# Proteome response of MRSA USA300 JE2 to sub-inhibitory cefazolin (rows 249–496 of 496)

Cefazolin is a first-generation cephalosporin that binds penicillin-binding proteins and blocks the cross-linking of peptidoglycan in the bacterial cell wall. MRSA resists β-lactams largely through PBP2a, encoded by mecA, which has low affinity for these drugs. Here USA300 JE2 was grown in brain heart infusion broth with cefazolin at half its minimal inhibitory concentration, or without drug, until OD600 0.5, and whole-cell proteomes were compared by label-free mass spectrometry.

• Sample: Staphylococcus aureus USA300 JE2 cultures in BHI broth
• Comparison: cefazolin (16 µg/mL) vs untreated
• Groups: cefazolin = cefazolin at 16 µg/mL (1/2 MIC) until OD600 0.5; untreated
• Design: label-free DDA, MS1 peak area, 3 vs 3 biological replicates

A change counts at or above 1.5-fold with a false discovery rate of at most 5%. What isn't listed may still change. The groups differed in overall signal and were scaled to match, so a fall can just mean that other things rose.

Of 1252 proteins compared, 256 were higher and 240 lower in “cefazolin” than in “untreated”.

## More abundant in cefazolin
SAUSA300_0030 (Putative glycerophosphoryl diester phosphodiesterase): 2.2×, 3/3 agree; SAUSA300_1194 (Hydrolase, alpha/beta hydrolase fold family): 2.2×, 3/3 agree; SAUSA300_1197 (Glutathione peroxidase): 2.2×, 3/3 agree; SAUSA300_0716 (Ribonucleoside-diphosphate reductase): 2.2×, 3/3 agree; SAUSA300_2045 (HD domain protein): 2.2×, 3/3 agree; SAUSA300_1898 (Pectate lyase superfamily protein domain-containing protein): 2.2×, 3/3 agree; SAUSA300_0952 (Aminotransferase): 2.2×, 3/3 agree; mecA (Penicillin-binding protein 2): 2.2×, 3/3 agree; prsA (Foldase protein PrsA): 2.2×, 3/3 agree; truA (tRNA pseudouridine synthase A): 2.2×, 3/3 agree; SAUSA300_1291 (Uncharacterized hydrolase SAUSA300_1291): 2.2×, 3/3 agree; SAUSA300_1086 (Putative cell-division initiation protein): 2.2×, 3/3 agree; dnaG (DNA primase): 2.1×, 3/3 agree; sgtA (Probable transglycosylase): 2.1×, 3/3 agree; SAUSA300_2101 (SAP domain protein): 2.1×, 3/3 agree; SAUSA300_1909 (Thioredoxin family protein): 2.1×, 3/3 agree; SAUSA300_2140 (D-ornithine--citrate ligase SfnaD): 2.1×, 3/3 agree; SAUSA300_1797 (Uncharacterized protein): 2.1×, 3/3 agree; SAUSA300_0958 (Transcriptional regulator): 2.1×, 3/3 agree; SAUSA300_0687 (Putative hemolysin): 2.1×, 3/3 agree; SAUSA300_1976 (Probable succinyl-diaminopimelate desuccinylase): 2.1×, 3/3 agree.
SAUSA300_0093 (Transcriptional regulator, LysR family domain protein): 2.1×, 3/3 agree; egtUBC (Probable ergothioneine transporter EgtUBC): 2×, 3/3 agree; phoP (Alkaline phosphatase synthesis transcriptional regulatory protein PhoP): 2×, 3/3 agree; SAUSA300_2581 (Putative surface anchored protein): 2×, 3/3 agree; SAUSA300_1003 (Uncharacterized protein): 2×, 3/3 agree; mtlD (Mannitol-1-phosphate 5-dehydrogenase): 2×, 3/3 agree; panC (Pantothenate synthetase): 2×, 3/3 agree; cinA (Putative competence-damage inducible protein): 2×, 3/3 agree; SAUSA300_1277 (Permease): 2×, 3/3 agree; SAUSA300_1351 (Zinc metallopeptidase): 2×, 3/3 agree; SAUSA300_1106 (Putative lipoprotein): 2×, 3/3 agree; SAUSA300_2213 (AcrB/AcrD/AcrF family protein): 2×, 3/3 agree; rsgA (Small ribosomal subunit biogenesis GTPase RsgA): 2×, 3/3 agree; mntH (Divalent metal cation transporter MntH): 2×, 3/3 agree; SAUSA300_0534 (Amidohydrolase): 2×, 3/3 agree; mtlF (PTS system mannitol-specific EIICB component): 2×, 3/3 agree; SAUSA300_2559 (DNA-binding response regulator): 2×, 3/3 agree; pyc (Pyruvate carboxylase): 1.9×, 3/3 agree; SAUSA300_0271 (ABC transporter, ATP-binding protein): 1.9×, 3/3 agree; SAUSA300_0753 (Epimerase family protein SAUSA300_0753): 1.9×, 3/3 agree; priA (Primosomal protein N'): 1.9×, 3/3 agree.
SAUSA300_1458 (Glyoxalase family protein): 1.9×, 3/3 agree; SAUSA300_2276 (Peptidase, M20/M25/M40 family): 1.9×, 3/3 agree; SAUSA300_0658 (Transcriptional regulator, LysR family): 1.9×, 3/3 agree; SAUSA300_1216 (Cardiolipin synthase): 1.9×, 3/3 agree; SAUSA300_2257 (DUF1641 domain-containing protein): 1.9×, 3/3 agree; USA300HOU_1046.1 (UPF0637 protein USA300HOU_1046.1): 1.9×, 3/3 agree; SAUSA300_0437 (Lipoprotein): 1.9×, 3/3 agree; SAUSA300_1082 (Pyridoxal phosphate homeostasis protein): 1.8×, 3/3 agree; SAUSA300_1449 (MutT/nudix family protein): 1.8×, 3/3 agree; scrB (Sucrose-6-phosphate hydrolase): 1.8×, 3/3 agree; SAUSA300_2289 (DUF805 domain-containing protein): 1.8×, 3/3 agree; mutM (Formamidopyrimidine-DNA glycosylase): 1.8×, 3/3 agree; SAUSA300_2538 (Amino acid permease family protein): 1.8×, 3/3 agree; SAUSA300_0362 (Mechanosensitive ion channel family protein): 1.8×, 3/3 agree; SAUSA300_1248 (Uncharacterized protein SAUSA300_1248): 1.8×, 3/3 agree; SAUSA300_1683 (Chorismate mutase/phospho-2-dehydro-3-deoxyheptonate aldolase): 1.8×, 3/3 agree; SAUSA300_2475 (Acyl-CoA thioesterase): 1.8×, 3/3 agree; SAUSA300_1301 (Uncharacterized protein): 1.8×, 3/3 agree; ribH (6,7-dimethyl-8-ribityllumazine synthase): 1.8×, 3/3 agree; ebpS (Elastin-binding protein EbpS): 1.8×, 3/3 agree; rsmH (Ribosomal RNA small subunit methyltransferase H): 1.8×, 3/3 agree.
rnmV (Ribonuclease M5): 1.8×, 3/3 agree; SAUSA300_0643 (Acetyltransferase, GNAT family): 1.8×, 3/3 agree; mtlA (Mannitol-specific phosphotransferase enzyme IIA component): 1.7×, 3/3 agree; spsB (Signal peptidase I): 1.7×, 3/3 agree; arlR (Response regulator ArlR): 1.7×, 3/3 agree; cshB (DEAD-box ATP-dependent RNA helicase CshB): 1.7×, 3/3 agree; pcrA (ATP-dependent DNA helicase): 1.7×, 3/3 agree; SAUSA300_0657 (DUF402 domain-containing protein): 1.7×, 3/3 agree; SAUSA300_1734 (Uncharacterized protein): 1.7×, 3/3 agree; SAUSA300_0549 (Glycosyl transferase, group 1 family protein): 1.7×, 3/3 agree; mutS (DNA mismatch repair protein MutS): 1.7×, 3/3 agree; aroK (Shikimate kinase): 1.7×, 3/3 agree; lysA (Diaminopimelate decarboxylase): 1.7×, 3/3 agree; SAUSA300_2288 (ABC transporter, ATP-binding protein): 1.7×, 3/3 agree; dacA (Diadenylate cyclase): 1.7×, 3/3 agree; SAUSA300_2146 (Zinc-type alcohol dehydrogenase-like protein): 1.7×, 3/3 agree; SAUSA300_1697 (Putative dipeptidase SAUSA300_1697): 1.7×, 3/3 agree; hslV (ATP-dependent protease subunit HslV): 1.7×, 3/3 agree; atl (Bifunctional autolysin): 1.6×, 3/3 agree; SAUSA300_2296 (Esterase-like protein): 1.6×, 3/3 agree; glcT (Protein GlcT): 1.6×, 3/3 agree.
sarZ (HTH-type transcriptional regulator SarZ): 1.6×, 3/3 agree; SAUSA300_2542 (Putative long chain fatty acid-CoA ligase VraA): 1.6×, 3/3 agree; SAUSA300_2100 (Lytic regulatory protein): 1.6×, 3/3 agree; SAUSA300_1786 (ABC transporter, ATP-binding protein EcsA): 1.6×, 3/3 agree; SAUSA300_0468 (Hydrolase, TatD family): 1.6×, 3/3 agree; ampA (Cytosol aminopeptidase): 1.6×, 3/3 agree; dat (D-alanine aminotransferase): 1.6×, 3/3 agree; SAUSA300_2147 (Alcohol dehydrogenase, zinc-containing): 1.6×, 3/3 agree; SAUSA300_1580 (Bacterial luciferase family protein): 1.6×, 3/3 agree; SAUSA300_1560 (Uncharacterized protein): 1.6×, 3/3 agree; SAUSA300_0746 (TPR domain protein): 1.6×, 3/3 agree; SAUSA300_0798 (Lipoprotein): 1.6×, 3/3 agree; SAUSA300_2156 (Lactose phosphotransferase system repressor): 1.6×, 3/3 agree; SAUSA300_1654 (Uncharacterized peptidase SAUSA300_1654): 1.6×, 3/3 agree; SAUSA300_2031 (YdbS-like PH domain-containing protein): 1.6×, 3/3 agree; dnaX (DNA polymerase III subunit gamma/tau): 1.6×, 3/3 agree; aroA (3-phosphoshikimate 1-carboxyvinyltransferase): 1.6×, 3/3 agree; SAUSA300_1050 (dITP/XTP pyrophosphatase): 1.6×, 3/3 agree; hflX (GTPase HflX): 1.6×, 3/3 agree; folP (Dihydropteroate synthase): 1.6×, 3/3 agree; opuCc (Glycine betaine/carnitine/choline ABC transporter): 1.6×, 3/3 agree.
pth (Peptidyl-tRNA hydrolase): 1.6×, 3/3 agree; purR (Pur operon repressor): 1.6×, 3/3 agree; SAUSA300_0231 (ABC transporter, substrate-binding protein): 1.6×, 3/3 agree; SAUSA300_0980 (Putative membrane protein): 1.6×, 3/3 agree; SAUSA300_2578 (Putative phage infection protein): 1.6×, 3/3 agree; guaB (Inosine-5'-monophosphate dehydrogenase): 1.6×, 3/3 agree; SAUSA300_1793 (Calcineurin-like phosphoesterase domain-containing protein): 1.6×, 3/3 agree; panE (2-dehydropantoate 2-reductase): 1.6×, 3/3 agree; rlmN (Probable dual-specificity RNA methyltransferase RlmN): 1.6×, 3/3 agree; SAUSA300_0592 (Uncharacterized protein): 1.6×, 3/3 agree; rqcH (Rqc2 homolog RqcH): 1.6×, 3/3 agree; ung (Uracil-DNA glycosylase): 1.6×, 3/3 agree; glpK (Glycerol kinase): 1.5×, 3/3 agree; cidC (Pyruvate oxidase): 1.5×, 3/3 agree; dapH (2,3,4,5-tetrahydropyridine-2,6-dicarboxylate N-acetyltransferase): 1.5×, 3/3 agree; arcB (Ornithine carbamoyltransferase): 1.5×, 3/3 agree; cysE (Serine acetyltransferase): 1.5×, 3/3 agree; esaA (Type VII secretion system accessory factor EsaA): 1.5×, 3/3 agree; SAUSA300_1247 (Thioesterase domain-containing protein): 1.5×, 3/3 agree; SAUSA300_2138 (Siderophore biosynthesis protein): 1.5×, 3/3 agree; SAUSA300_2094 (EVE domain-containing protein): 1.5×, 3/3 agree.
SAUSA300_1170 (Transcriptional regulator, GntR family): 1.5×, 3/3 agree.

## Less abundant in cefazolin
rpsO (Small ribosomal subunit protein uS15): 1.9×, 3/3 agree; SAUSA300_2160 (Transcriptional regulator, MerR family): 1.9×, 3/3 agree; rplM (Large ribosomal subunit protein uL13): 1.9×, 3/3 agree; SAUSA300_0213 (Oxidoreductase, Gfo/Idh/MocA family): 1.9×, 3/3 agree; purA (Adenylosuccinate synthetase): 1.9×, 3/3 agree; fabG (3-oxoacyl-[acyl-carrier-protein] reductase): 1.9×, 3/3 agree; SAUSA300_1740 (DUF4352 domain-containing protein): 1.9×, 3/3 agree; fhs (Formate--tetrahydrofolate ligase): 1.9×, 3/3 agree; rpsL (Small ribosomal subunit protein uS12): 1.9×, 3/3 agree; rplY (Large ribosomal subunit protein bL25): 1.9×, 3/3 agree; SAUSA300_1335 (DUF4889 domain-containing protein): 1.9×, 3/3 agree; SAUSA300_0485 (Cell-division initiation protein): 1.9×, 3/3 agree; SAUSA300_1161 (Ribosomal protein L7Ae): 1.9×, 3/3 agree; hemG (Coproporphyrinogen III oxidase): 1.9×, 3/3 agree; rplS (Large ribosomal subunit protein bL19): 1.9×, 3/3 agree; rpsC (Small ribosomal subunit protein uS3): 1.9×, 3/3 agree; speG (Spermidine N(1)-acetyltransferase): 1.9×, 2/2 agree; budA (Alpha-acetolactate decarboxylase): 1.9×, 3/3 agree; bshC (Putative cysteine ligase BshC): 1.9×, 3/3 agree; rpsE (Small ribosomal subunit protein uS5): 1.9×, 3/3 agree; rpmI (Large ribosomal subunit protein bL35): 1.9×, 3/3 agree; rpsQ (Small ribosomal subunit protein uS17): 1.9×, 3/3 agree; rplP (Large ribosomal subunit protein uL16): 1.9×, 3/3 agree; SAUSA300_0591 (Acetyltransferase, GNAT family): 1.9×, 3/3 agree.
smpB (SsrA-binding protein): 1.9×, 3/3 agree; groES (Co-chaperonin GroES): 1.8×, 3/3 agree; asp23 (Alkaline shock protein 23): 1.8×, 3/3 agree; rpsK (Small ribosomal subunit protein uS11): 1.8×, 3/3 agree; sdrC (Serine-aspartate repeat-containing protein C): 1.8×, 3/3 agree; SAUSA300_1658 (DNA methylase adenine-specific domain-containing protein): 1.8×, 3/3 agree; rplT (Large ribosomal subunit protein bL20): 1.8×, 3/3 agree; rpsI (Small ribosomal subunit protein uS9): 1.8×, 3/3 agree; frr (Ribosome-recycling factor): 1.8×, 3/3 agree; cobB (NAD-dependent protein deacetylase): 1.8×, 3/3 agree; sucD (Succinate--CoA ligase): 1.8×, 3/3 agree; folD (Bifunctional protein FolD): 1.8×, 3/3 agree; ptsG (PTS system glucose-specific EIICBA component): 1.8×, 3/3 agree; rpmG1 (Large ribosomal subunit protein bL33A): 1.8×, 3/3 agree; icd (Isocitrate dehydrogenase): 1.8×, 3/3 agree; pyrG (CTP synthase): 1.8×, 3/3 agree; purN (Phosphoribosylglycinamide formyltransferase): 1.8×, 3/3 agree; SAUSA300_1585 (THIF-type NAD/FAD binding fold domain-containing protein): 1.8×, 3/3 agree; aldA (Putative aldehyde dehydrogenase AldA): 1.8×, 3/3 agree; rpmA (Large ribosomal subunit protein bL27): 1.8×, 3/3 agree; SAUSA300_2484 (Hydroxymethylglutaryl-CoA synthase): 1.8×, 3/3 agree; sucC (Succinate--CoA ligase [ADP-forming] subunit beta): 1.8×, 3/3 agree; rbfA (Ribosome-binding factor A): 1.8×, 3/3 agree; carB (Carbamoyl phosphate synthase large chain): 1.8×, 3/3 agree.
rplB (Large ribosomal subunit protein uL2): 1.8×, 3/3 agree; SAUSA300_1905 (Peptidase C45 hydrolase domain-containing protein): 1.8×, 3/3 agree; SAUSA300_0821 (SUF system FeS assembly protein, NifU family): 1.8×, 3/3 agree; gltA (Citrate synthase): 1.8×, 3/3 agree; rpsM (Small ribosomal subunit protein uS13): 1.8×, 3/3 agree; SAUSA300_2359 (Amino acid ABC transporter, amino acid-binding protein): 1.8×, 3/3 agree; metB (Cystathionine gamma-synthase): 1.7×, 3/3 agree; SAUSA300_2358 (ABC transporter, permease protein): 1.7×, 3/3 agree; atpB (ATP synthase subunit a): 1.7×, 3/3 agree; coaW (Type II pantothenate kinase): 1.7×, 3/3 agree; plsX (Phosphate acyltransferase): 1.7×, 3/3 agree; SAUSA300_1285 (ABC transporter, ATP-binding protein): 1.7×, 3/3 agree; fabD (Malonyl CoA-acyl carrier protein transacylase): 1.7×, 3/3 agree; SAUSA300_1582 (UPF0337 protein SAUSA300_1582): 1.7×, 3/3 agree; SAUSA300_0280 (ESAT-6 secretion machinery protein EssA): 1.7×, 3/3 agree; folC (tetrahydrofolate synthase): 1.7×, 3/3 agree; fusA (Elongation factor G): 1.7×, 3/3 agree; rocA (1-pyrroline-5-carboxylate dehydrogenase): 1.7×, 3/3 agree; narT (Probable nitrate transporter NarT): 1.7×, 3/3 agree; rpsB (Small ribosomal subunit protein uS2): 1.7×, 3/3 agree; atpG (ATP synthase gamma chain): 1.7×, 3/3 agree; SAUSA300_2403 (Putative lipoprotein): 1.7×, 3/3 agree; SAUSA300_2351 (Zn-binding lipoprotein adcA-like protein): 1.7×, 3/3 agree; sarR (HTH-type transcriptional regulator SarR): 1.7×, 3/3 agree.
sufC (FeS assembly ATPase SufC): 1.7×, 3/3 agree; fabH (Beta-ketoacyl-[acyl-carrier-protein] synthase III): 1.7×, 3/3 agree; queE (7-carboxy-7-deazaguanine synthase): 1.7×, 3/3 agree; SAUSA300_0683 (Lactose phosphotransferase system repressor): 1.7×, 3/3 agree; rpiA (Ribose-5-phosphate isomerase A): 1.7×, 3/3 agree; SAUSA300_2357 (ABC transporter, ATP-binding protein): 1.6×, 3/3 agree; mqo (Probable malate:quinone oxidoreductase): 1.6×, 3/3 agree; SAUSA300_2085 (DUF2750 domain-containing protein): 1.6×, 3/3 agree; rpsZ (Small ribosomal subunit protein uS14B): 1.6×, 3/3 agree; typA (Large ribosomal subunit assembly factor BipA): 1.6×, 3/3 agree; SAUSA300_0604 (Hydrolase, alpha/beta hydrolase fold family): 1.6×, 3/3 agree; alaS (Alanine--tRNA ligase): 1.6×, 3/3 agree; rplV (Large ribosomal subunit protein uL22): 1.6×, 3/3 agree; clpC (ATP-dependent Clp protease ATP-binding subunit ClpC): 1.6×, 3/3 agree; SAUSA300_1688 (Phenylalanyl-tRNA synthetase (Beta subunit)): 1.6×, 3/3 agree; SAUSA300_0535 (Putative pyridoxal phosphate-dependent acyltransferase): 1.6×, 3/3 agree; atpD (ATP synthase subunit beta): 1.6×, 3/3 agree; SAUSA300_2125 (Iron-sulfur cluster carrier protein): 1.6×, 3/3 agree; hutU (Urocanate hydratase): 1.6×, 3/3 agree; SAUSA300_1350 (NTP pyrophosphohydrolase MazG-like domain-containing protein): 1.6×, 3/3 agree; rpmF (Large ribosomal subunit protein bL32): 1.6×, 3/3 agree; SAUSA300_1007 (Inositol monophosphatase family protein): 1.6×, 3/3 agree; tuf (Elongation factor Tu): 1.6×, 3/3 agree; hemB (Delta-aminolevulinic acid dehydratase): 1.6×, 3/3 agree.
rpoA (DNA-directed RNA polymerase subunit alpha): 1.6×, 3/3 agree; SAUSA300_2327 (Pyridoxamine 5'-phosphate oxidase putative domain-containing protein): 1.6×, 3/3 agree; qoxB (Probable quinol oxidase subunit 1): 1.6×, 3/3 agree; atpA (ATP synthase subunit alpha): 1.6×, 3/3 agree; SAUSA300_0618 (ABC transporter, substrate-binding protein): 1.6×, 3/3 agree; SAUSA300_2483 (3-hydroxy-3-methylglutaryl coenzyme A reductase): 1.6×, 3/3 agree; SAUSA300_1238 (UPF0291 protein SAUSA300_1238): 1.6×, 3/3 agree; tgt (Queuine tRNA-ribosyltransferase): 1.6×, 3/3 agree; coaE (Dephospho-CoA kinase): 1.6×, 3/3 agree; SAUSA300_1648 (Putative NADP-dependent malic enzyme): 1.6×, 3/3 agree; SAUSA300_2102 (Haloacid dehalogenase-like hydrolase): 1.6×, 3/3 agree; nrdI (Protein NrdI): 1.5×, 3/3 agree; pfkA (ATP-dependent 6-phosphofructokinase): 1.5×, 3/3 agree; SAUSA300_2460 (Acetyltransferase family protein): 1.5×, 3/3 agree; potA (Spermidine/putrescine import ATP-binding protein PotA): 1.5×, 3/3 agree; SAUSA300_0383 (DNA-binding protein): 1.5×, 3/3 agree; rny (Ribonuclease Y): 1.5×, 3/3 agree; deoB (Phosphopentomutase): 1.5×, 3/3 agree; ackA (Acetate kinase): 1.5×, 3/3 agree; accD (Acetyl-coenzyme A carboxylase carboxyl transferase subunit beta): 1.5×, 3/3 agree; rpsD (Small ribosomal subunit protein uS4): 1.5×, 3/3 agree; tig (Trigger factor): 1.5×, 3/3 agree; SAUSA300_0602 (Uncharacterized protein): 1.5×, 3/3 agree; SAUSA300_2298 (Multidrug resistance protein B, drug resistance transporter): 1.5×, 3/3 agree.
menB (1,4-dihydroxy-2-naphthoyl-CoA synthase): 1.5×, 3/3 agree.